Mus musculus Exostosin-like 1 (Extl1) [Q9JKV7]

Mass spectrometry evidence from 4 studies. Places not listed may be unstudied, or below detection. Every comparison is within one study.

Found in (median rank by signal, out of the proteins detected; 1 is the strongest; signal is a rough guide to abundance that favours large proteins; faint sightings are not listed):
cerebrospinal fluid: rank 1300 of 1900 (1 study)
ovary: rank 3300 of 5900 (1 study)

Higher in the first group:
muscle-specific Taz knockout vs wild type, both on high-fat control diet [gastrocnemius muscle of adult male mice]: 1.7× (n=5)
muscle-specific Taz knockout vs wild type, both on high-fat diet with fish oil [gastrocnemius muscle of adult male mice]: 1.9× (n=4)
CDAHFD vs regular chow [liver of mice]: 1.6× (n=6)